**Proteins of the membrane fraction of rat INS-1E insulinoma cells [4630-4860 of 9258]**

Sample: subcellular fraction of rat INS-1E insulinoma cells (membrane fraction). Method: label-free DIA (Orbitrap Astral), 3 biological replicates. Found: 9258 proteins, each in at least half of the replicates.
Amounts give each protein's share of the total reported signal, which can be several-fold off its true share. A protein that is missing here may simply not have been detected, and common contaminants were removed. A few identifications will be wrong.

4630. Fgfr1op2 (FGFR1 oncogene partner 2 homolog)	12 ppm
4631. Stk26 (non-specific serine/threonine protein kinase)	12 ppm
4632. Rnf185 (E3 ubiquitin-protein ligase RNF185)	12 ppm
4633. Ten1 (TEN1 subunit of CST complex)	12 ppm
4634. Tex30 (Testis expressed 30)	12 ppm
4635. Cisd3 (CDGSH iron sulfur domain 3)	12 ppm
4636. Sidt2 (SID1 transmembrane family member 2)	12 ppm
4637. Rmc1 (Regulator of MON1-CCZ1)	12 ppm
4638. Trpa1 (Transient receptor potential cation channel subfamily A member 1)	12 ppm
4639. Rptor (Regulatory associated protein of MTOR, complex 1)	12 ppm
4640. St3gal5 (Lactosylceramide alpha-2,3-sialyltransferase)	12 ppm
4641. Pold3 (DNA polymerase delta subunit 3)	12 ppm
4642. Sgsm1 (Small G protein signaling modulator 1)	12 ppm
4643. Mtfr1 (Mitochondrial fission regulator 1)	12 ppm
4644. Mapt (Microtubule-associated protein)	12 ppm
4645. Lrfn4 (Leucine-rich repeat and fibronectin type-III domain-containing protein 4)	12 ppm
4646. Zfp219 (Zinc finger protein 219)	12 ppm
4647. Sphk2 (sphingosine kinase)	12 ppm
4648. Rxra (Retinoic acid receptor RXR-alpha)	12 ppm
4649. Nusap1 (Nucleolar and spindle associated protein 1)	12 ppm
4650. Wnk2 (non-specific serine/threonine protein kinase)	12 ppm
4651. Mfsd5 (Molybdate-anion transporter)	12 ppm
4652. Atp7a (Copper-transporting ATPase 1)	12 ppm
4653. Arl15 (ADP-ribosylation factor like GTPase 15)	12 ppm
4654. Frrs1l (DOMON domain-containing protein FRRS1L)	12 ppm
4655. Znrd2 (Zinc ribbon domain containing 2)	12 ppm
4656. Reep2 (Receptor expression-enhancing protein)	12 ppm
4657. Pptc7 (Protein phosphatase)	12 ppm
4658. Pcdhb2 (Protocadherin beta 2)	12 ppm
4659. Kptn (KICSTOR complex protein kaptin)	12 ppm
4660. Arid5b (AT-rich interactive domain-containing protein 5B)	12 ppm
4661. Gfer (FAD-linked sulfhydryl oxidase ALR)	12 ppm
4662. Scap (Sterol regulatory element-binding protein cleavage-activating protein)	12 ppm
4663. Hspa4l (Heat shock 70 kDa protein 4L)	12 ppm
4664. Cdk19 (cyclin-dependent kinase)	12 ppm
4665. Mboat1 (Membrane bound O-acyltransferase domain containing 1)	12 ppm
4666. Taf6l (TAF6-like RNA polymerase II p300/CBP-associated factor-associated factor 65 kDa subunit 6L)	12 ppm
4667. Baz1b (Tyrosine-protein kinase BAZ1B)	12 ppm
4668. Kdm1b ([histone-H3]-N(6),N(6)-dimethyl-L-lysine(4) FAD-dependent demethylase)	12 ppm
4669. Amacr (Alpha-methylacyl-CoA racemase)	12 ppm
4670. Zfx (Zinc finger protein X-linked)	12 ppm
4671. Irf2 (Interferon regulatory factor 2)	12 ppm
4672. Rfx1 (Regulatory factor X1)	12 ppm
4673. Vasp (Vasodilator-stimulated phosphoprotein)	12 ppm
4674. Wbp4 (WW domain-binding protein 4)	12 ppm
4675. Cdk2 (Cyclin-dependent kinase 2)	12 ppm
4676. Edem1 (alpha-1,2-Mannosidase)	12 ppm
4677. Rabl6 (RAB, member RAS oncogene family-like 6)	12 ppm
4678. Scarb1 (Scavenger receptor class B member 1)	12 ppm
4679. Agap3 (Arf-GAP with GTPase, ANK repeat and PH domain-containing protein 3)	12 ppm
4680. Adap1 (ArfGAP with dual PH domains 1)	12 ppm
4681. Phaf1 (Phagosome assembly factor 1)	12 ppm
4682. Cadps2 (Calcium dependent secretion activator 2)	12 ppm
4683. Tln2 (Talin 2)	12 ppm
4684. Gmds (GDP-mannose 4,6 dehydratase)	12 ppm
4685. Coa5 (Cytochrome c oxidase assembly factor 5)	12 ppm
4686. Tmem184b (Transmembrane protein 184B)	12 ppm
4687. Exoc7 (Exocyst complex component 7)	12 ppm
4688. Utp3 (Something about silencing protein 10)	12 ppm
4689. Dnajb9 (DnaJ homolog subfamily B member 9)	12 ppm
4690. Wdr76 (WD repeat-containing protein 76)	12 ppm
4691. Mettl15 (12S rRNA N(4)-cytidine methyltransferase METTL15)	12 ppm
4692. Tkt (Transketolase)	12 ppm
4693. Ppp1r21 (Protein phosphatase 1 regulatory subunit 21)	12 ppm
4694. Sh2b1 (SH2B adaptor protein 1)	12 ppm
4695. Epn2 (Epsin 2)	12 ppm
4696. Ppm1g (Protein phosphatase 1G)	12 ppm
4697. Maneal (Mannosidase, endo-alpha-like)	12 ppm
4698. Slc35d1 (Solute carrier family 35 member D1)	12 ppm
4699. Spout1 (28S rRNA (uridine-N(3))-methyltransferase)	12 ppm
4700. Ptgs1 (Prostaglandin G/H synthase 1)	12 ppm
4701. Lin54 (Protein lin-54 homolog)	12 ppm
4702. Setx (Probable helicase senataxin)	12 ppm
4703. Srsf10 (Serine and arginine rich splicing factor 10)	12 ppm
4704. Cib1 (Calcium and integrin-binding protein 1)	12 ppm
4705. Cnep1r1 (Nuclear envelope phosphatase-regulatory subunit 1)	12 ppm
4706. Lrch2 (Leucine rich repeats and calponin homology domain containing 2)	12 ppm
4707. Cpeb2 (Cytoplasmic polyadenylation element binding protein 2)	12 ppm
4708. Kif21a (Kinesin family member 21A)	12 ppm
4709. Msl3 (MSL complex subunit 3)	12 ppm
4710. Coro2b (Coronin)	12 ppm
4711. Pwwp3a (PWWP domain-containing DNA repair factor 3A)	12 ppm
4712. Ppp1r9a (Protein phosphatase 1, regulatory subunit 9A)	12 ppm
4713. Capn5 (Calpain-5)	12 ppm
4714. Sdk2 (Sidekick cell adhesion molecule 2)	12 ppm
4715. Stxbp2 (Syntaxin binding protein 2)	12 ppm
4716. Ube2a (Ubiquitin-conjugating enzyme E2A)	12 ppm
4717. Xpo5 (Exportin-5)	12 ppm
4718. Yipf1 (Protein YIPF1)	12 ppm
4719. Sipa1 (Signal-induced proliferation-associated protein 1)	12 ppm
4720. Ykt6 (Synaptobrevin homolog YKT6)	12 ppm
4721. Sp3 (Sp3 transcription factor)	12 ppm
4722. Pcmt1 (Protein-L-isoaspartate(D-aspartate) O-methyltransferase)	12 ppm
4723. Rp9 (RP9, pre-mRNA splicing factor)	12 ppm
4724. Derl3 (Derlin)	12 ppm
4725. Micu3 (Calcium uptake protein 3, mitochondrial)	12 ppm
4726. Rwdd4 (RWD domain-containing protein 4)	12 ppm
4727. Dmxl2 (Dmx-like 2)	12 ppm
4728. Gtf2ird1 (General transcription factor II-I repeat domain-containing protein 1)	12 ppm
4729. Pdzk1ip1 (PDZK1-interacting protein 1)	12 ppm
4730. Fbxo21 (F-box protein 21)	12 ppm
4731. Ikbip (Inhibitor of nuclear factor kappa-B kinase-interacting protein)	12 ppm
4732. Rexo2 (Oligoribonuclease, mitochondrial)	12 ppm
4733. Myo10 (Unconventional myosin-X)	12 ppm
4734. Tpst1 (Protein-tyrosine sulfotransferase 1)	12 ppm
4735. Q5M888 (UPF0415 protein C7orf25 homolog)	12 ppm
4736. Pold4 (DNA polymerase delta 4, accessory subunit)	12 ppm
4737. Zfp629 (Zinc finger protein 629)	12 ppm
4738. Gripap1 (GRIP1-associated protein 1)	12 ppm
4739. Neo1 (Neogenin)	12 ppm
4740. Wdr83 (WD repeat domain-containing protein 83)	12 ppm
4741. Sh3glb1 (Endophilin-B1)	12 ppm
4742. Grb2 (Growth factor receptor-bound protein 2)	12 ppm
4743. Mtcl1 (Microtubule crosslinking factor 1)	12 ppm
4744. Usp9x (ubiquitinyl hydrolase 1)	12 ppm
4745. Slc36a4 (Solute carrier family 36 member 4)	12 ppm
4746. Golga7b (Golgin A7 family, member B)	12 ppm
4747. Mtfr2 (Mitochondrial fission regulator 2)	12 ppm
4748. E2f3 (E2F transcription factor 3)	12 ppm
4749. Zfp292 (Zinc finger protein 292)	12 ppm
4750. Commd1 (COMM domain-containing protein 1)	12 ppm
4751. Blzf1 (Golgin-45)	12 ppm
4752. Zzz3 (Zinc finger, ZZ-type containing 3)	12 ppm
4753. Ak1 (Uncharacterized protein)	12 ppm
4754. Bcl2l11 (Bcl-2-like protein 11)	12 ppm
4755. Timm9 (Mitochondrial import inner membrane translocase subunit Tim9)	12 ppm
4756. Mon2 (Protein MON2 homolog)	12 ppm
4757. Tmem237 (Transmembrane protein 237)	12 ppm
4758. Usf1 (Upstream stimulatory factor 1)	12 ppm
4759. Rbm7 (RNA binding motif protein 7)	12 ppm
4760. Ptp4a1 (Protein tyrosine phosphatase type IVA 1)	12 ppm
4761. Cln8 (Protein CLN8)	12 ppm
4762. Wdr19 (WD repeat-containing protein 19)	11 ppm
4763. Frmd5 (FERM domain containing 5)	11 ppm
4764. Nfatc2ip (NFATC2-interacting protein)	11 ppm
4765. Crhr1 (Corticotropin-releasing factor receptor 1)	11 ppm
4766. Surf6 (Surfeit 6)	11 ppm
4767. Dnajb14 (DnaJ homolog subfamily B member 14)	11 ppm
4768. Ccdc186 (Ccdc186)	11 ppm
4769. Fars2 (Phenylalanine--tRNA ligase, mitochondrial)	11 ppm
4770. Gpat4 (Glycerol-3-phosphate acyltransferase 4)	11 ppm
4771. L3mbtl3 (L3MBTL histone methyl-lysine binding protein 3)	11 ppm
4772. Slx4 (Structure-specific endonuclease subunit SLX4)	11 ppm
4773. Pot1 (Protection of telomeres protein 1)	11 ppm
4774. Ppig (Peptidyl-prolyl cis-trans isomerase G)	11 ppm
4775. Dnttip1 (Deoxynucleotidyltransferase terminal-interacting protein 1)	11 ppm
4776. Esrra (Steroid hormone receptor ERR1)	11 ppm
4777. Ramac (RNA guanine-7 methyltransferase activating subunit)	11 ppm
4778. Tmod3 (Tropomodulin 3)	11 ppm
4779. Gabbr2 (Gamma-aminobutyric acid type B receptor subunit 2)	11 ppm
4780. Ppil3 (Peptidyl-prolyl cis-trans isomerase-like 3)	11 ppm
4781. Washc2c (WASH complex subunit 2C)	11 ppm
4782. Pomt1 (Protein O-mannosyl-transferase 1)	11 ppm
4783. Psmc3ip (Homologous-pairing protein 2 homolog)	11 ppm
4784. Ccpg1 (Cell cycle progression 1)	11 ppm
4785. Cuta (Protein CutA)	11 ppm
4786. Wipi2 (WD repeat domain phosphoinositide-interacting protein 2)	11 ppm
4787. Zfp94 (Zinc finger protein 94)	11 ppm
4788. Igfbp4 (Insulin-like growth factor-binding protein 4)	11 ppm
4789. Urb2 (URB2 ribosome biogenesis homolog)	11 ppm
4790. Mtrf1l (Peptide chain release factor 1-like, mitochondrial)	11 ppm
4791. Trio (Triple functional domain protein)	11 ppm
4792. Vps54 (Vacuolar protein sorting-associated protein 54)	11 ppm
4793. Shtn1 (Shootin-1)	11 ppm
4794. Kif5c (Kinesin heavy chain isoform 5C)	11 ppm
4795. Rpa2 (Replication protein A 32 kDa subunit)	11 ppm
4796. Galnt7 (N-acetylgalactosaminyltransferase 7)	11 ppm
4797. Cbr1 (Carbonyl reductase [NADPH] 1)	11 ppm
4798. Gpr158 (G protein-coupled receptor 158)	11 ppm
4799. Sipa1l2 (Signal-induced proliferation-associated 1 like 2)	11 ppm
4800. St8sia1 (Alpha-N-acetylneuraminide alpha-2,8-sialyltransferase)	11 ppm
4801. Parp9 (Poly (ADP-ribose) polymerase family, member 9)	11 ppm
4802. Clic1 (Chloride intracellular channel protein 1)	11 ppm
4803. L3mbtl2 (Lethal(3)malignant brain tumor-like protein 2)	11 ppm
4804. Pitpnb (Phosphatidylinositol transfer protein beta isoform)	11 ppm
4805. Tmem86b (Lysoplasmalogenase TMEM86B)	11 ppm
4806. Noc3l (Nucleolar complex protein 3 homolog)	11 ppm
4807. Polr3a (DNA-directed RNA polymerase subunit)	11 ppm
4808. Dnaja4 (DnaJ (Hsp40) homolog, subfamily A, member 4)	11 ppm
4809. Dipk1a (Divergent protein kinase domain 1A)	11 ppm
4810. Ankrd13a (Ankyrin repeat domain 13a)	11 ppm
4811. Rad17 (Cell cycle checkpoint protein RAD17)	11 ppm
4812. Dusp11 (RNA/RNP complex-1-interacting phosphatase)	11 ppm
4813. Impdh1 (Inosine-5'-monophosphate dehydrogenase 1)	11 ppm
4814. Ptprs (Receptor-type tyrosine-protein phosphatase S)	11 ppm
4815. Clock (Circadian locomoter output cycles protein kaput)	11 ppm
4816. Nprl2 (NPR2-like, GATOR1 complex subunit)	11 ppm
4817. Mtor (Serine/threonine-protein kinase mTOR)	11 ppm
4818. Umps (Uridine 5'-monophosphate synthase)	11 ppm
4819. Wasf2 (Wiskott-Aldrich syndrome protein family member)	11 ppm
4820. Cc2d2a (Coiled-coil and C2 domain containing 2A)	11 ppm
4821. Lrfn3 (Leucine-rich repeat and fibronectin type-III domain-containing protein 3)	11 ppm
4822. Rbpms (RNA-binding protein with multiple splicing)	11 ppm
4823. Abt1 (Activator of basal transcription 1)	11 ppm
4824. Gcnt2 (Glucosaminyl (N-acetyl) transferase 2)	11 ppm
4825. Rspo4 (R-spondin 4)	11 ppm
4826. Rbm22 (Pre-mRNA-splicing factor RBM22)	11 ppm
4827. Mcrip1 (Mapk-regulated corepressor-interacting protein 1)	11 ppm
4828. Kif1a (Kinesin-like protein KIF1A)	11 ppm
4829. Isca2 (Iron-sulfur cluster assembly 2)	11 ppm
4830. Tmem106b (Transmembrane protein 106B)	11 ppm
4831. Slc25a31 (ADP/ATP translocase)	11 ppm
4832. Wdr33 (WD repeat domain 33)	11 ppm
4833. Ino80 (Chromatin-remodeling ATPase INO80)	11 ppm
4834. Myrf (Myelin regulatory factor)	11 ppm
4835. Ttc3 (RING-type E3 ubiquitin transferase)	11 ppm
4836. A3galt2 (Alpha-1,3-galactosyltransferase 2)	11 ppm
4837. Lactb2 (Endoribonuclease LACTB2)	11 ppm
4838. Klf9 (KLF transcription factor 9)	11 ppm
4839. Tmem129 (Tmem129 protein)	11 ppm
4840. Nudcd1 (NudC domain-containing protein 1)	11 ppm
4841. Adprs (ADP-ribosylhydrolase ARH3)	11 ppm
4842. Stat3 (Signal transducer and activator of transcription 3)	11 ppm
4843. Dennd5b (DENN domain containing 5B)	11 ppm
4844. Ranbp3 (Ran-binding protein 3)	11 ppm
4845. Ing2 (Inhibitor of growth protein)	11 ppm
4846. Arfgef2 (Brefeldin A-inhibited guanine nucleotide-exchange protein 2)	11 ppm
4847. Pxk (PX domain-containing protein kinase-like protein)	11 ppm
4848. Psmf1 (Proteasome inhibitor PI31 subunit)	11 ppm
4849. Paqr3 (Progestin and adipoQ receptor family member 3)	11 ppm
4850. Akap12 (A-kinase anchor protein 12)	11 ppm
4851. Rpa3l1 (Replication protein A 14 kDa subunit)	11 ppm
4852. Zfp593 (Zinc finger protein 593)	11 ppm
4853. Glrx3 (PKC-interacting cousin of thioredoxin)	11 ppm
4854. Nherf2 (Na(+)/H(+) exchange regulatory cofactor NHE-RF)	11 ppm
4855. Tctn3 (Tectonic family member 3)	11 ppm
4856. Mid1ip1 (Mid1-interacting protein 1)	11 ppm
4857. Anln (Anillin, actin binding protein)	11 ppm
4858. Wdr59 (WD repeat domain 59)	11 ppm
4859. Cd200l1 (CD200 molecule like 1)	11 ppm
4860. Smim20 (Small integral membrane protein 20)	11 ppm